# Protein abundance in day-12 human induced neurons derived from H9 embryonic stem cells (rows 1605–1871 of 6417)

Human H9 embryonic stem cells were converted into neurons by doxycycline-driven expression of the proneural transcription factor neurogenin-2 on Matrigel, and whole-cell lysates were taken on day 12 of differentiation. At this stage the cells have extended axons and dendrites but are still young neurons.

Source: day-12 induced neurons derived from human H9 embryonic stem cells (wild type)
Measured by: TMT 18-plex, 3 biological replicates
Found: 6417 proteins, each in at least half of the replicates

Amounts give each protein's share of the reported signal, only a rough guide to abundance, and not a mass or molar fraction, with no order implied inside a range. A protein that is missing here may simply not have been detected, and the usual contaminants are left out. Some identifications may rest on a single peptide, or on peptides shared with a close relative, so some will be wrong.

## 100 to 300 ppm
4-aminobutyrate aminotransferase, mitochondrial (ABAT) [P80404]
ATP-binding cassette sub-family D member 3 (ABCD3) [P28288]
Golgi resident protein GCP60 (ACBD3) [Q9H3P7]
Acetyl-coenzyme A synthetase, cytoplasmic (ACSS2) [Q9NR19]
Actin-related protein 3 (ACTR3) [P61158]
Adenylosuccinate synthetase isozyme 2 (ADSS2) [P30520]
Arf-GAP domain and FG repeat-containing protein 1 (AGFG1) [P52594]
Agrin (AGRN) [O00468]
A-kinase anchor protein 1, mitochondrial (AKAP1) [Q92667]
Ankyrin repeat domain-containing protein 17 (ANKRD17) [O75179]
Ankyrin repeat and SAM domain-containing protein 1A (ANKS1A) [Q92625]
Acidic leucine-rich nuclear phosphoprotein 32 family member E (ANP32E) [Q9BTT0]
ADP-ribosylation factor 5 (ARF5) [P84085]
Rho GTPase-activating protein 1 (ARHGAP1) [Q07960]
Rho GTPase-activating protein 42 (ARHGAP42) [A6NI28]
Rho GTPase-activating protein 5 (ARHGAP5) [Q13017]
ADP-ribosylation factor-like protein 8B (ARL8B) [Q9NVJ2]
Arylsulfatase B (ARSB) [P15848]
Aspartyl/asparaginyl beta-hydroxylase (ASPH) [Q12797]
ATPase family AAA domain-containing protein 2 (ATAD2) [Q6PL18]
Ubiquitin-like modifier-activating enzyme ATG7 (ATG7) [O95352]
V-type proton ATPase subunit F (ATP6V1F) [Q16864]
BAG family molecular chaperone regulator 4 (BAG4) [O95429]
Breast cancer anti-estrogen resistance protein 1 (BCAR1) [P56945]
BRCA2 and CDKN1A-interacting protein (BCCIP) [Q9P287]
Biliverdin reductase A (BLVRA) [P53004]
Serine hydrolase BPHL (BPHL) [Q86WA6]
Serine/threonine-protein kinase B-raf (BRAF) [P15056]
Bromodomain-containing protein 4 (BRD4) [O60885]
Seipin (BSCL2) [Q96G97]
Mitotic checkpoint protein BUB3 (BUB3) [O43684]
eIF5-mimic protein 1 (BZW2) [Q9Y6E2]
Calmodulin-regulated spectrin-associated protein 1 (CAMSAP1) [Q5T5Y3]
Cullin-associated NEDD8-dissociated protein 2 (CAND2) [O75155]
Calpain-2 catalytic subunit (CAPN2) [P17655]
Voltage-dependent calcium channel beta subunit-associated regulatory protein (CBARP) [Q8N350]
Chromobox protein homolog 1 (CBX1) [P83916]
Protein Daple (CCDC88C) [Q9P219]
Cyclin-Y (CCNY) [Q8ND76]
Translation initiation factor eIF2 assembly protein (CDC123) [O75794]
Cell division cycle protein 27 homolog (CDC27) [P30260]
Protein CDV3 homolog (CDV3) [Q9UKY7]
Cadherin EGF LAG seven-pass G-type receptor 2 (CELSR2) [Q9HCU4]
MICOS complex subunit MIC19 (CHCHD3) [Q9NX63]
Charged multivesicular body protein 2a (CHMP2A) [O43633]
N-chimaerin (CHN1) [P15882]
Clathrin light chain A (CLTA) [P09496]
CCR4-NOT transcription complex subunit 9 (CNOT9) [Q92600]
Collagen alpha-1(VI) chain (COL6A1) [P12109]
Coatomer subunit epsilon (COPE) [O14579]
Coatomer subunit gamma-1 (COPG1) [Q9Y678]
COP9 signalosome complex subunit 2 (COPS2) [P61201]
Cleavage and polyadenylation specificity factor subunit 3 (CPSF3) [Q9UKF6]
Tyrosine-protein kinase CSK (CSK) [P41240]
Cleavage stimulation factor subunit 2 tau variant (CSTF2T) [Q9H0L4]
Catenin delta-1 (CTNND1) [O60716]
CTTNBP2 N-terminal-like protein (CTTNBP2NL) [Q9P2B4]
Pre-mRNA-splicing factor CWC22 homolog (CWC22) [Q9HCG8]
Cytoplasmic FMR1-interacting protein 2 (CYFIP2) [Q96F07]
Death-associated protein kinase 1 (DAPK1) [P53355]
Dephospho-CoA kinase domain-containing protein (DCAKD) [Q8WVC6]
Protein DDI1 homolog 2 (DDI2) [Q5TDH0]
ATP-dependent RNA helicase DDX19B (DDX19B) [Q9UMR2]
ATP-dependent RNA helicase DDX24 (DDX24) [Q9GZR7]
Probable ATP-dependent RNA helicase DDX27 (DDX27) [Q96GQ7]
ATP-dependent RNA helicase DDX50 (DDX50) [Q9BQ39]
Deoxyguanosine kinase, mitochondrial (DGUOK) [Q16854]
Endoribonuclease Dicer (DICER1) [Q9UPY3]
Disco-interacting protein 2 homolog A (DIP2A) [Q14689]
Exosome complex exonuclease RRP44 (DIS3) [Q9Y2L1]
Dynamin-2 (DNM2) [P50570]
Developmentally-regulated GTP-binding protein 2 (DRG2) [P55039]
Segment polarity protein dishevelled homolog DVL-2 (DVL2) [O14641]
Cytoplasmic dynein 2 heavy chain 1 (DYNC2H1) [Q8NCM8]
Enhancer of mRNA-decapping protein 4 (EDC4) [Q6P2E9]
Endothelial differentiation-related factor 1 (EDF1) [O60869]
eIF-2-alpha kinase GCN2 (EIF2AK4) [Q9P2K8]
Eukaryotic translation initiation factor 2 subunit 2 (EIF2S2) [P20042]
Beta-enolase (ENO3) [P13929]
Band 4.1-like protein 5 (EPB41L5) [Q9HCM4]
Exosome complex component RRP40 (EXOSC3) [Q9NQT5]
Fatty acid-binding protein 5 (FABP5) [Q01469]
Protein FAM136A (FAM136A) [Q96C01]
Protein FAM91A1 (FAM91A1) [Q658Y4]
Protein FAM98B (FAM98B) [Q52LJ0]
RNA 2'-O-methyltransferase FBLL1 (FBLL1) [A6NHQ2]
Fibronectin type-III domain-containing protein 3A (FNDC3A) [Q9Y2H6]
Forkhead box protein K1 (FOXK1) [P85037]
Protein furry homolog-like (FRYL) [O94915]
FSD1-like protein (FSD1L) [Q9BXM9]
Tissue alpha-L-fucosidase (FUCA1) [P04066]
Gamma-aminobutyric acid receptor-associated protein-like 2 (GABARAPL2) [P60520]
Beta-galactosidase (GLB1) [P16278]
Transcriptional activator GLI3 (GLI3) [P10071]
GDP-mannose 4,6 dehydratase (GMDS) [O60547]
Guanine nucleotide-binding protein G(o) subunit alpha (GNAO1) [P09471]
Nucleolar GTP-binding protein 2 (GNL2) [Q13823]
Golgi-associated PDZ and coiled-coil motif-containing protein (GOPC) [Q9HD26]
G patch domain-containing protein 8 (GPATCH8) [Q9UKJ3]
Gephyrin (GPHN) [Q9NQX3]
Growth factor receptor-bound protein 2 (GRB2) [P62993]
G-rich sequence factor 1 (GRSF1) [Q12849]
G3V4T6_HUMAN Maleylacetoacetate isomerase (GSTZ1) [G3V4T6]
Transcription initiation factor IIB (GTF2B) [Q00403]
Histone H1.0 (H1-0) [P07305]
Haloacid dehalogenase-like hydrolase domain-containing protein 2 (HDHD2) [Q9H0R4]
Beta-hexosaminidase subunit alpha (HEXA) [P06865]
Porphobilinogen deaminase (HMBS) [P08397]
Heterogeneous nuclear ribonucleoprotein H3 (HNRNPH3) [P31942]
Heterochromatin protein 1-binding protein 3 (HP1BP3) [Q5SSJ5]
Very-long-chain 3-oxoacyl-CoA reductase (HSD17B12) [Q53GQ0]
Heat shock factor protein 1 (HSF1) [Q00613]
Insulin-degrading enzyme (IDE) [P14735]
Isocitrate dehydrogenase [NADP], mitochondrial (IDH2) [P48735]
Isocitrate dehydrogenase [NAD] subunit beta, mitochondrial (IDH3B) [O43837]
Inosine-5'-monophosphate dehydrogenase 1 (IMPDH1) [P20839]
INO80 complex subunit C (INO80C) [Q6PI98]
Integrator complex subunit 1 (INTS1) [Q8N201]
Integrator complex subunit 14 (INTS14) [Q96SY0]
Jupiter microtubule associated homolog 2 (JPT2) [Q9H910]
Lysine-specific demethylase 5B (KDM5B) [Q9UGL1]
Kinase D-interacting substrate of 220 kDa (KIDINS220) [Q9ULH0]
Kinesin-like protein KIF1B (KIF1B) [O60333]
Kinesin-like protein KIF3B (KIF3B) [O15066]
Kinesin light chain 2 (KLC2) [Q9H0B6]
Kinesin light chain 4 (KLC4) [Q9NSK0]
La-related protein 7 (LARP7) [Q4G0J3]
LysM and putative peptidoglycan-binding domain-containing protein 1 (LYSMD1) [Q96S90]
Microtubule-associated protein 1 light chain 3 alpha (MAP1LC3A) [Q9H492]
Dual specificity mitogen-activated protein kinase kinase 2 (MAP2K2) [P36507]
Dual specificity mitogen-activated protein kinase kinase 4 (MAP2K4) [P45985]
MAP kinase-activated protein kinase 2 (MAPKAPK2) [P49137]
DNA replication licensing factor MCM5 (MCM5) [P33992]
Malignant T-cell-amplified sequence 1 (MCTS1) [Q9ULC4]
Calcium uniporter protein, mitochondrial (MCU) [Q8NE86]
Mediator of RNA polymerase II transcription subunit 1 (MED1) [Q15648]
Major facilitator superfamily domain-containing protein 10 (MFSD10) [Q14728]
DNA mismatch repair protein Mlh1 (MLH1) [P40692]
Small ribosomal subunit protein uS5m (MRPS5) [P82675]
Methionine-R-sulfoxide reductase B2, mitochondrial (MSRB2) [Q9Y3D2]
Serine/threonine-protein kinase mTOR (MTOR) [P42345]
Methionine synthase (MTR) [Q99707]
Unconventional myosin-IXb (MYO9B) [Q13459]
Gamma-soluble NSF attachment protein (NAPG) [Q99747]
Nibrin (NBN) [O60934]
Nuclear receptor coactivator 2 (NCOA2) [Q15596]
NADH dehydrogenase [ubiquinone] 1 alpha subcomplex subunit 7 (NDUFA7) [O95182]
Ribosome quality control complex subunit NEMF (NEMF) [O60524]
Neurofibromin (NF1) [P21359]
Na(+)/H(+) exchange regulatory cofactor NHE-RF1 (NHERF1) [O14745]
Nucleolar complex protein 3 homolog (NOC3L) [Q8WTT2]
Nucleolar complex protein 4 homolog (NOC4L) [Q9BVI4]
Nucleolar protein 8 (NOL8) [Q76FK4]
Nucleolar protein 9 (NOP9) [Q86U38]
RNA-binding protein Nova-2 (NOVA2) [Q9UNW9]
NudC domain-containing protein 1 (NUDCD1) [Q96RS6]
FMR1-interacting protein NUFIP2 (NUFIP2) [Q7Z417]
Protein OS-9 (OS9) [Q13438]
Oxysterol-binding protein 1 (OSBP) [P22059]
Protein PALS2 (PALS2) [Q9NZW5]
Partitioning defective 3 homolog (PARD3) [Q8TEW0]
Protein PAT1 homolog 1 (PATL1) [Q86TB9]
Protocadherin-9 (PCDH9) [Q9HC56]
Prenylcysteine oxidase 1 (PCYOX1) [Q9UHG3]
Phosducin-like protein 3 (PDCL3) [Q9H2J4]
Peroxisomal membrane protein PEX14 (PEX14) [O75381]
Peroxisomal biogenesis factor 19 (PEX19) [P40855]
Peroxisomal targeting signal 1 receptor (PEX5) [P50542]
ATP-dependent 6-phosphofructokinase, platelet type (PFKP) [Q01813]
Phosphatidylinositol 3-kinase catalytic subunit type 3 (PIK3C3) [Q8NEB9]
5'-3' exonuclease PLD3 (PLD3) [Q8IV08]
Procollagen-lysine,2-oxoglutarate 5-dioxygenase 1 (PLOD1) [Q02809]
Phosphomevalonate kinase (PMVK) [Q15126]
DNA polymerase alpha subunit B (POLA2) [Q14181]
Inorganic pyrophosphatase 2, mitochondrial (PPA2) [Q9H2U2]
Suppressor of SWI4 1 homolog (PPAN) [Q9NQ55]
Neurabin-2 (PPP1R9B) [Q96SB3]
Serine/threonine-protein phosphatase 2A 55 kDa regulatory subunit B alpha isoform (PPP2R2A) [P63151]
Calcineurin subunit B type 1 (PPP3R1) [P63098]
cAMP-dependent protein kinase catalytic subunit beta (PRKACB) [P22694]
U4/U6 small nuclear ribonucleoprotein Prp4 (PRPF4) [O43172]
Protein PRRC2C (PRRC2C) [Q9Y520]
26S proteasome non-ATPase regulatory subunit 12 (PSMD12) [O00232]
26S proteasome non-ATPase regulatory subunit 9 (PSMD9) [O00233]
Proteasome activator complex subunit 1 (PSME1) [Q06323]
Proteasome activator complex subunit 3 (PSME3) [P61289]
Prostaglandin reductase 1 (PTGR1) [Q14914]
Ras-related protein Rab-14 (RAB14) [P61106]
Ras-related protein Rab-5B (RAB5B) [P61020]
RB1-inducible coiled-coil protein 1 (RB1CC1) [Q8TDY2]
RNA-binding protein 12B (RBM12B) [Q8IXT5]
RNA-binding protein 28 (RBM28) [Q9NW13]
Replication factor C subunit 3 (RFC3) [P40938]
RAD50-interacting protein 1 (RINT1) [Q6NUQ1]
Rho-associated protein kinase 2 (ROCK2) [O75116]
Inactive tyrosine-protein kinase transmembrane receptor ROR1 (ROR1) [Q01973]
Large ribosomal subunit protein uL16 (RPL10) [P27635]
Large ribosomal subunit protein eL20 (RPL18A) [Q02543]
Regulation of nuclear pre-mRNA domain-containing protein 1B (RPRD1B) [Q9NQG5]
Ribosomal RNA processing protein 1 homolog A (RRP1) [P56182]
Lysine-specific demethylase RSBN1L (RSBN1L) [Q6PCB5]
Ras suppressor protein 1 (RSU1) [Q15404]
RNA transcription, translation and transport factor protein (RTRAF) [Q9Y224]
RUN and FYVE domain-containing protein 2 (RUFY2) [Q8WXA3]
Small COPII coat GTPase SAR1A (SAR1A) [Q9NR31]
SCY1-like protein 2 (SCYL2) [Q6P3W7]
Semaphorin-4C (SEMA4C) [Q9C0C4]
Histone-lysine N-methyltransferase SETD2 (SETD2) [Q9BYW2]
Splicing factor 1 (SF1) [Q15637]
Sideroflexin-3 (SFXN3) [Q9BWM7]
Shootin-1 (SHTN1) [A0MZ66]
Long-chain fatty acid transport protein 4 (SLC27A4) [Q6P1M0]
Sarcolemmal membrane-associated protein (SLMAP) [Q14BN4]
SWI/SNF-related matrix-associated actin-dependent regulator of chromatin subfamily A containing DEAD/H box 1 (SMARCAD1) [Q9H4L7]
Histone-lysine N-methyltransferase SMYD3 (SMYD3) [Q9H7B4]
Sorting nexin-18 (SNX18) [Q96RF0]
Cytospin-A (SPECC1L) [Q69YQ0]
SLIT-ROBO Rho GTPase-activating protein 2 (SRGAP2) [O75044]
Signal recognition particle 14 kDa protein (SRP14) [P37108]
Single-stranded DNA-binding protein, mitochondrial (SSBP1) [Q04837]
FACT complex subunit SSRP1 (SSRP1) [Q08945]
Cohesin subunit SA-2 (STAG2) [Q8N3U4]
Double-stranded RNA-binding protein Staufen homolog 2 (STAU2) [Q9NUL3]
Syntaxin-12 (STX12) [Q86Y82]
Syntaxin-5 (STX5) [Q13190]
SUN domain-containing protein 1 (SUN1) [O94901]
Tubulin-specific chaperone D (TBCD) [Q9BTW9]
Serine/threonine-protein kinase TBK1 (TBK1) [Q9UHD2]
Ribosome quality control complex subunit TCF25 (TCF25) [Q9BQ70]
Testis-expressed protein 10 (TEX10) [Q9NXF1]
Nucleolysin TIAR (TIAL1) [Q01085]
Translation machinery-associated protein 16 (TMA16) [Q96EY4]
Thymosin beta-10 (TMSB10) [P63313]
TRAF2 and NCK-interacting protein kinase (TNIK) [Q9UKE5]
182 kDa tankyrase-1-binding protein (TNKS1BP1) [Q9C0C2]
Transportin-1 (TNPO1) [Q92973]
Transportin-3 (TNPO3) [Q9Y5L0]
Quinone oxidoreductase PIG3 (TP53I3) [Q53FA7]
E3 ubiquitin-protein ligase TRIM71 (TRIM71) [Q2Q1W2]
Elongation factor Ts, mitochondrial (TSFM) [P43897]
Tumor susceptibility gene 101 protein (TSG101) [Q99816]
Tetratricopeptide repeat protein 19, mitochondrial (TTC19) [Q6DKK2]
Tubulin--tyrosine ligase-like protein 12 (TTLL12) [Q14166]
Tubulin beta-6 chain (TUBB6) [Q9BUF5]
Gamma-tubulin complex component 2 (TUBGCP2) [Q9BSJ2]
Gamma-tubulin complex component 3 (TUBGCP3) [Q96CW5]
Ubiquitin carboxyl-terminal hydrolase isozyme L5 (UCHL5) [Q9Y5K5]
General vesicular transport factor p115 (USO1) [O60763]
Ubiquitin carboxyl-terminal hydrolase 24 (USP24) [Q9UPU5]
U3 small nucleolar RNA-associated protein 14 homolog A (UTP14A) [Q9BVJ6]
Protein VAC14 homolog (VAC14) [Q08AM6]
Guanine nucleotide exchange factor VAV3 (VAV3) [Q9UKW4]
Vacuolar protein sorting-associated protein 33A (VPS33A) [Q96AX1]
Vacuolar protein sorting-associated protein 45 (VPS45) [Q9NRW7]
Tryptophan--tRNA ligase, mitochondrial (WARS2) [Q9UGM6]
WD repeat and FYVE domain-containing protein 3 (WDFY3) [Q8IZQ1]
WD repeat-containing protein 11 (WDR11) [Q9BZH6]
WD repeat-containing protein 18 (WDR18) [Q9BV38]
ATPase WRNIP1 (WRNIP1) [Q96S55]
5'-3' exoribonuclease 1 (XRN1) [Q8IZH2]
YTH domain-containing family protein 3 (YTHDF3) [Q7Z739]
Zinc finger CCCH domain-containing protein 14 (ZC3H14) [Q6PJT7]
Zinc finger CCCH domain-containing protein 18 (ZC3H18) [Q86VM9]
Zinc finger E-box-binding homeobox 2 (ZEB2) [O60315]
CAAX prenyl protease 1 homolog (ZMPSTE24) [O75844]
Zinc finger MYM-type protein 2 (ZMYM2) [Q9UBW7]
Zinc finger ZZ-type and EF-hand domain-containing protein 1 (ZZEF1) [O43149]